Title: Homo sapiens CPSF4, Cleavage and polyadenylation specificity factor subunit 4 (entries 1 to 225 of 451)

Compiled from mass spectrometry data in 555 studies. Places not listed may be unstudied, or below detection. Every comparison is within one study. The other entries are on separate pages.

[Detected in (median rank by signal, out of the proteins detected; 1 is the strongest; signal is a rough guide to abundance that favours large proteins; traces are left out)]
* brain organoids (Homo sapiens with Oropouche virus)	rank 180 of 5200 (1 study)
* LGG275 astrocytoma cells	rank 1200 of 5300 (1 study)
* iPSC-derived endothelial cells	rank 1400 of 6700 (1 study)
* LS174T cells	rank 1500 of 6000 (1 study)
* trophectoderm-like cells	rank 1800 of 8600 (1 study)
* HMC3 cells	rank 1800 of 8100 (2 studies, 880 to 2600)
* fibroblasts (Homo sapiens with Human betaherpesvirus 5)	rank 1600 of 6900 (1 study)
* RC-K8 cells	rank 1900 of 7800 (1 study)
* NCI-H660 cells	rank 2100 of 9500 (1 study)
* colon cancer cells	rank 1700 of 6100 (1 study)
* embryonic stem cells	rank 1900 of 7200 (5 studies, 1700 to 3400)
* HPAC cells	rank 1700 of 6100 (1 study)
* neural progenitor cells	rank 1900 of 7300 (3 studies, 1300 to 2400)
* LP-1 cells	rank 2000 of 8100 (1 study)
* MOLT-4 cells	rank 1700 of 5600 (2 studies, 1600 to 1800)
* hTERT RPE-1 cells	rank 1900 of 7100 (3 studies, 1700 to 4700)
* telencephalic organoids	rank 1800 of 5900 (1 study)
* OCI-Ly1 cells	rank 2200 of 7900 (1 study)
* SNU-C5 cells (Homo sapiens with Escherichia coli)	rank 2400 of 9100 (1 study)
* HK-2 cells	rank 1700 of 4600 (2 studies, 1200 to 2200)
* OPM-2 cells	rank 2300 of 8100 (1 study)
* fibroblasts	rank 2100 of 7300 (3 studies, 2000 to 4900)
* neurons	rank 1900 of 5800 (1 study)
* SNU-C5 cells	rank 2300 of 8000 (1 study)
* NT2-D1 cells	rank 1800 of 4800 (1 study)
* D283 Med cells	rank 2500 of 9600 (1 study)
* hESC-derived organoids	rank 2200 of 7200 (1 study)
* EBC-1 cells	rank 2200 of 7100 (1 study)
* induced pluripotent stem cells	rank 2300 of 7800 (11 studies, middle half 2100 to 3200)
* Panc 10.05 cells	rank 2000 of 5500 (1 study)
* cultured breast cell line	rank 2200 of 6900 (1 study)
* double-positive cells	rank 2000 of 5800 (1 study)
* BT-474 cells	rank 2400 of 8000 (2 studies, 2200 to 2700)
* RD cells (Homo sapiens with Enterovirus A71)	rank 1400 of 2600 (1 study)
* KM12 cells	rank 2300 of 6700 (1 study)
* NCI-H929 cells	rank 2600 of 8500 (1 study)
* CD4+ T cells	rank 2500 of 7700 (2 studies, 2200 to 2800)
* Huh7 cells	rank 2400 of 7500 (8 studies, middle half 2100 to 3100)
* SK-MEL-28 cells	rank 2900 of 11000 (1 study)
* T2 cells	rank 2000 of 4700 (1 study)
* MEL202 R625G-DEG cells	rank 2600 of 7900 (1 study)
* embryoid bodies	rank 2500 of 7200 (1 study)
* OECM-1 cells	rank 2400 of 6700 (1 study)
* mammary xenograft tumor (Homo sapiens with Mus musculus)	rank 2700 of 8100 (1 study)
* LS180 cells	rank 3100 of 11000 (1 study)
* lymphoma cell lines	rank 2800 of 9100 (1 study)
* MM.1S cells	rank 2400 of 6400 (6 studies, 1700 to 3300)
* Ramos cells	rank 2200 of 5500 (4 studies, 520 to 3000)
* OV231 cells	rank 2600 of 7200 (1 study)
* JJN-3 cells	rank 2800 of 8400 (1 study)
* 1321N1 cells	rank 3100 of 11000 (1 study)
* HEK293T cells (Homo sapiens with Severe acute respiratory syndrome coronavirus 2)	rank 2200 of 5200 (1 study)
* A431 cells	rank 2700 of 8000 (2 studies, 1600 to 3800)
* iPSC-derived neuronal cells	rank 2700 of 7600 (1 study)
* mobilized peripheral blood CD34+ cells	rank 2800 of 8300 (1 study)
* RD cells	rank 2700 of 7700 (2 studies, 2700 to 2800)
* HT-29 cells	rank 3000 of 9100 (3 studies, 2500 to 3800)
* NALM-6 cells	rank 2800 of 8100 (1 study)
* naive pluripotent stem cells	rank 2100 of 4300 (1 study)
* cancer cell lines	rank 2700 of 7300 (1 study)
* cervical squamous cell carcinoma cells	rank 2500 of 6300 (1 study)
* 293T cells	rank 2800 of 7600 (1 study)
* iPSC-derived midbrain progenitor cells	rank 2600 of 6700 (1 study)
* SK-N-SH cells (Homo sapiens with Severe acute respiratory syndrome coronavirus 2)	rank 2200 of 4600 (1 study)
* QH cells	rank 1900 of 3500 (1 study)
* MV4-11 cells	rank 2600 of 6700 (5 studies, 2600 to 4600)
* coronary artery endothelial cells	rank 2200 of 4800 (2 studies, 1900 to 2500)
* 293T cells (Homo sapiens with Severe acute respiratory syndrome coronavirus 2)	rank 2800 of 7600 (1 study)
* soleus muscle	rank 2500 of 5800 (1 study)
* breast tumor	rank 2200 of 4600 (1 study)
* JHOC-5 cells	rank 2700 of 6900 (2 studies, 2500 to 2900)
* LNCaP cells	rank 2700 of 6700 (3 studies, 2400 to 4000)
* mesenchymal stem cells	rank 2800 of 7200 (2 studies, 1900 to 3700)
* HEK293 cells	rank 2800 of 7100 (28 studies, middle half 2300 to 3300)
* SW1990 cells	rank 2800 of 7000 (1 study)
* MCF-7 cells	rank 2900 of 7400 (13 studies, middle half 2400 to 3400)
* NCH82 cells	rank 1700 of 2600 (1 study)
* A375 cells	rank 2700 of 6500 (8 studies, middle half 2400 to 3700)
* iPSC-derived neural cells	rank 3100 of 8300 (1 study)
* Huh7 cells (Homo sapiens with Severe acute respiratory syndrome coronavirus 2)	rank 2600 of 5900 (2 studies)
* K029A cells	rank 2800 of 6600 (1 study)
* Jurkat cells	rank 2700 of 6500 (15 studies, middle half 2100 to 3300)
* Caco-2 cells	rank 2800 of 6800 (3 studies, 2800 to 3600)
* iPSC-derived cardiomyocytes	rank 2700 of 6400 (4 studies, 2000 to 2900)
* iPSC-derived macrophages	rank 3300 of 9100 (1 study)
* leukemic stem/progenitor cells	rank 3000 of 7800 (1 study)
* AC16 cells	rank 2800 of 6500 (2 studies, 2400 to 3100)
* HCT116 cells	rank 2700 of 6100 (20 studies, middle half 2500 to 3400)
* K562 cells	rank 2700 of 6200 (19 studies, middle half 2300 to 3200)
* Merkel cell carcinoma xenograft tumor (Homo sapiens with Mus musculus)	rank 3600 of 11000 (1 study)
* U2OS cells	rank 2800 of 6600 (13 studies, middle half 2100 to 3000)
* OVCAR-3 cells	rank 3200 of 8700 (2 studies, 2900 to 3500)
* THP-1 cells	rank 2700 of 6000 (9 studies, middle half 2500 to 3100)
* HepG2 cells	rank 2900 of 6700 (17 studies, middle half 2500 to 3000)
* colorectal tumor	rank 3100 of 8000 (2 studies, 2300 to 4000)
* HEL cells	rank 2600 of 5500 (1 study)
* gastric cancer cell lines	rank 3100 of 7500 (1 study)
* DLD-1 cells	rank 3100 of 7800 (4 studies, 1800 to 4300)
* HAP1 cells	rank 3000 of 7000 (8 studies, middle half 2700 to 3300)
* HEK293T cells	rank 2800 of 6400 (24 studies, middle half 2300 to 3000)
* SK-N-BE(2) cells	rank 2900 of 6600 (2 studies, 2500 to 3200)
* A2780 cells	rank 3100 of 7300 (3 studies, 2000 to 3400)
* RH36 cells	rank 2300 of 4300 (1 study)
* MKL-1 cells (Homo sapiens with Merkel cell polyomavirus)	rank 2200 of 3900 (1 study)
* MOLM-13 cells	rank 3100 of 7600 (2 studies, 2700 to 3500)
* HLE-B3 cells	rank 2400 of 4600 (1 study)
* Flp-In 293 cells	rank 3200 of 7700 (1 study)
* intermediate monocytes	rank 2300 of 4100 (1 study)
* A549 cells (Homo sapiens with Simian adenovirus Y25 with Severe acute respiratory syndrome coronavirus 2)	rank 2900 of 6400 (1 study)
* NB1 cells	rank 3300 of 8300 (2 studies, 3200 to 3400)
* cerebral organoids	rank 3100 of 7200 (4 studies, 1300 to 3800)
* IGROV1 cells	rank 2600 of 5200 (1 study)
* JeKo-1 cells	rank 2700 of 5500 (1 study)
* naive T cells	rank 2700 of 5400 (1 study)
* PC-3 cells	rank 3300 of 8300 (2 studies, 2300 to 4300)
* HEK293 Flp-In cells	rank 3400 of 8400 (1 study)
* CuFi-5 cells	rank 2200 of 3700 (1 study)
* THP-1 macrophages (Homo sapiens with Vaccinia virus)	rank 3100 of 7200 (1 study)
* monocyte-derived macrophages	rank 2900 of 6300 (2 studies, 2200 to 3600)
* foreskin fibroblasts	rank 3200 of 7200 (1 study)
* A549 cells (Homo sapiens with Influenza A virus)	rank 3400 of 8600 (3 studies, 2600 to 4700)
* SU.86.86 cells	rank 3300 of 7900 (1 study)
* pluripotent stem cells	rank 2800 of 5600 (1 study)
* neural stem cells	rank 3400 of 8400 (2 studies, 2900 to 3900)
* Kasumi-1 cells	rank 2700 of 5200 (2 studies, 2500 to 2900)
* SK-N-BE(2) cells (Homo sapiens with Human alphaherpesvirus 3)	rank 2800 of 5600 (1 study)
* imBMEP-A cells	rank 2200 of 3500 (1 study)
* CD34+ hematopoietic stem/progenitor cells	rank 3100 of 7000 (1 study)
* LUHMES cells	rank 2600 of 4700 (2 studies, 2400 to 2800)
* A-498 cells	rank 3200 of 7400 (1 study)
* SaOS-2 cells	rank 3200 of 7000 (1 study)
* HL-60 cells	rank 2800 of 5500 (4 studies, 1900 to 3500)
* U-87 MG cells	rank 3400 of 7900 (2 studies, 2500 to 4200)
* BT-20 cells	rank 3400 of 8100 (1 study)
* T-ALL cells	rank 3300 of 7500 (1 study)
* cultured cancer cells	rank 3500 of 8300 (1 study)
* H9 embryonic stem cells	rank 2600 of 4600 (1 study)
* Ishikawa cells	rank 3200 of 6800 (1 study)
* memory T cells	rank 2900 of 5500 (1 study)
* differentiated neural progenitor cells	rank 3000 of 5900 (1 study)
* T-REx-293 cells	rank 3300 of 7100 (2 studies, 2900 to 3600)
* T24 cells	rank 3400 of 7700 (2 studies, 2900 to 3900)
* pericytes	rank 3100 of 6500 (1 study)
* GSC456 glioblastoma stem cells	rank 3300 of 7000 (1 study)
* CD4+CCR6+ T cells	rank 2800 of 5000 (1 study)
* NCI-H2030 cells	rank 3100 of 6500 (2 studies, 2500 to 3800)
* 1BR3-hTERT cells	rank 3400 of 7400 (1 study)
* OCI-AML3 cells	rank 2600 of 4300 (3 studies, 2500 to 3500)
* MDA-MB-231 cells	rank 3100 of 6400 (12 studies, middle half 2900 to 3800)
* Mono-Mac-6 cells	rank 3000 of 6000 (1 study)
* HaCaT cells (Homo sapiens with Human alphaherpesvirus 1)	rank 3200 of 6600 (1 study)
* THP-1 macrophages	rank 2900 of 5500 (6 studies, 2500 to 3400)
* HEL92.1.7 cells	rank 3000 of 5800 (1 study)
* HSC-6 cells	rank 2200 of 3200 (1 study)
* iPSC-derived cardiac cells	rank 3300 of 6800 (1 study)
* acute myeloid leukemia cells	rank 2600 of 4300 (1 study)
* induced hepatocytes	rank 3100 of 5900 (1 study)
* NB4 cells	rank 2800 of 4900 (2 studies, 2500 to 3100)
* brain endothelial cells	rank 3700 of 8500 (1 study)
* Panc-1 cells	rank 3200 of 6600 (5 studies, 3000 to 3600)
* THP-1 cells (Homo sapiens with Semliki Forest virus)	rank 2800 of 4900 (1 study)
* SW620 cells	rank 3300 of 6800 (3 studies, 2100 to 4000)
* KBM-7 cells	rank 3500 of 7500 (1 study)
* HT-1080 cells	rank 3700 of 8200 (3 studies, 3300 to 5200)
* HUVEC	rank 3500 of 7500 (4 studies, 1400 to 4200)
* MIA PaCa-2 cells	rank 3200 of 6100 (7 studies, 2600 to 3900)
* iPSC-derived astrocytes	rank 3300 of 6800 (3 studies, 2600 to 4600)
* SCC13 cells	rank 2700 of 4400 (1 study)
* colorectal cancer organoid cells	rank 2800 of 4700 (2 studies, 1800 to 3700)
* KYSE-270 cells	rank 3700 of 8300 (1 study)
* AML cells	rank 3100 of 5800 (4 studies, 1500 to 3500)
* pericytes (Homo sapiens with Severe acute respiratory syndrome coronavirus 2)	rank 3300 of 6500 (1 study)
* OE33 cells	rank 2800 of 4600 (2 studies, 1900 to 3600)
* ARPE-19 cells	rank 3700 of 8300 (1 study)
* N/TERT-1 keratinocytes	rank 3400 of 6900 (1 study)
* AC16 cells (Homo sapiens with Severe acute respiratory syndrome coronavirus 2)	rank 2700 of 4400 (1 study)
* jejunal enterocytes	rank 3200 of 6200 (1 study)
* aortic endothelial cells	rank 3800 of 8600 (1 study)
* iPSC-derived cardiomyocyte differentiation culture	rank 2700 of 4400 (1 study)
* SH-SY5Y cells	rank 3600 of 7500 (12 studies, middle half 3000 to 4000)
* NCI-H292 cells	rank 3200 of 6000 (1 study)
* Calu-3 cells	rank 3600 of 7400 (2 studies, 2500 to 4600)
* Flp-In T-REx 293 cells	rank 3800 of 8300 (1 study)
* iPSC-derived midbrain dopaminergic neurons	rank 3400 of 6800 (2 studies, 3100 to 3700)
* WaGa cells (Homo sapiens with Merkel cell polyomavirus)	rank 2700 of 4200 (1 study)
* pericytes (Homo sapiens with Human immunodeficiency virus 1 with Severe acute respiratory syndrome coronavirus 2)	rank 3400 of 6500 (1 study)
* ERα-CALUX cells	rank 2900 of 4700 (1 study)
* lung endothelial cells	rank 3800 of 8500 (1 study)
* BJ-5ta cells	rank 3300 of 6400 (1 study)
* kidney endothelial cells	rank 3900 of 8500 (1 study)
* monocyte-derived mature dendritic cells (Homo sapiens with Human alphaherpesvirus 2)	rank 2600 of 3800 (1 study)
* Caco-2 cells (Homo sapiens with Severe acute respiratory syndrome coronavirus 2)	rank 2900 of 4900 (3 studies, 2600 to 3300)
* HFFF-TERT fibroblasts (Homo sapiens with Human betaherpesvirus 5)	rank 3500 of 7000 (2 studies, 3100 to 3900)
* peripheral blood mononuclear cells	rank 3200 of 5900 (2 studies, 3000 to 3400)
* tonsil	rank 3000 of 5000 (1 study)
* TT cells	rank 3800 of 8100 (1 study)
* EA.hy926 cells	rank 3800 of 7900 (2 studies, 2800 to 4700)
* SW480 cells	rank 3500 of 6900 (7 studies, 2600 to 4400)
* MEG-01 cells	rank 3600 of 7300 (2 studies, 3400 to 3800)
* ES-2 cells	rank 3000 of 4800 (1 study)
* CD8+ CAR-T cells	rank 3400 of 6400 (1 study)
* lentoid bodies	rank 4000 of 8700 (1 study)
* MelJuSo cells	rank 3500 of 6700 (1 study)
* H460 cells	rank 3500 of 6500 (1 study)
* LM3 cells	rank 3100 of 5300 (1 study)
* low-grade serous ovarian carcinoma cell lines	rank 3200 of 5500 (1 study)
* ME-1 cells	rank 3300 of 5800 (1 study)
* DKFZ-BT40 cells	rank 3200 of 5600 (1 study)
* PLB-985 cells	rank 3300 of 5900 (1 study)
* Hs 578T cells	rank 3200 of 5600 (2 studies, 2800 to 3700)
* jejunal enteroids	rank 3500 of 6700 (1 study)
* proximal tubular epithelial cells	rank 3400 of 6400 (1 study)
* retinal pigment epithelium	rank 3600 of 7100 (1 study)
* UT-7 cells	rank 3300 of 5900 (1 study)
* NBL-S cells	rank 2700 of 3900 (1 study)
* induced neurons	rank 3800 of 7600 (3 studies, 2600 to 4100)
* EOL-1 cells	rank 3300 of 5900 (1 study)
* neutrophils	rank 3100 of 5000 (1 study)
* luminal progenitor cells	rank 3300 of 5800 (1 study)
* SD-1 cells	rank 3300 of 5700 (1 study)
* MCF7 and T47D cells	rank 3700 of 7400 (1 study)
* 2-cell embryo	rank 3400 of 6100 (1 study)
* 22Rv1 cells	rank 3100 of 5100 (3 studies, 2100 to 4900)
* AGS cells	rank 3500 of 6400 (2 studies)
* iPSC-derived neurons	rank 3600 of 6600 (5 studies, 1900 to 4200)